# Proteome changes in human HEK293 cells after 24 hours of the NUDT5 degrader ASM130

HEK293 cells received 100 nM ASM130 or DMSO vehicle for 24 hours before whole-cell proteomics. ASM130 is a bifunctional degrader (PROTAC) that links a NUDT5-binding ligand to a cereblon-recruiting group, so that the ubiquitin ligase tags NUDT5 for proteasomal breakdown. NUDT5 hydrolyses nucleotide sugars such as ADP-ribose and has been implicated in how cells respond to the leukemia drug 6-thioguanine.

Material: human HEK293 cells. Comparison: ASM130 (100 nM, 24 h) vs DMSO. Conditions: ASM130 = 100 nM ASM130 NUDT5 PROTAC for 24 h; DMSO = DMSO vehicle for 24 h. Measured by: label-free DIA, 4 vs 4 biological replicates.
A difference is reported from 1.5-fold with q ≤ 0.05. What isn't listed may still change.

Of 7086 proteins compared, none was higher and 1 lower in “ASM130” than in “DMSO”.

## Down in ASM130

| Gene | Factor |
| --- | --- |
| NUDT5 | 1.8× |

NUDT5 decreases by somewhat under twofold, indicating partial removal of the target. It is the one protein that passes the test for a decrease, and none pass for an increase, which is compatible with a fairly selective degrader.